Schizosaccharomyces pombe SPBC13E7.07 – Uncharacterized protein C13E7.07 [Q9P6R3]

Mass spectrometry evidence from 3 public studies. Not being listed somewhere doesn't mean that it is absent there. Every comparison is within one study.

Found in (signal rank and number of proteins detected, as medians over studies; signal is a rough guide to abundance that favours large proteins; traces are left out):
  cultured cells	rank 2100 of 3600 (1 study)

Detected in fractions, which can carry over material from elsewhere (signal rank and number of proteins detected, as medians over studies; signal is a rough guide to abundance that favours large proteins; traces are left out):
  cultured cells, culture medium	rank 700 of 2800 (1 study)

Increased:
  thiamine (4 h, slp1 repression) vs 0 h, in fission yeast p41-nmt1:slp1 cells grown in EMM: 1.7× (n=4)
  thiamine (5 h, slp1 repression) vs 0 h, in fission yeast p41-nmt1:slp1 cells grown in EMM: 1.6× (n=4)
  thiamine (6 h, slp1 repression) vs 0 h, in fission yeast p41-nmt1:slp1 cells grown in EMM: 1.8× (n=4)

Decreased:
  phosphate starvation for 12 h vs phosphate-replete medium, in culture medium of Schizosaccharomyces pombe cells grown in defined synthetic medium for 12 h: 1.8× (n=3)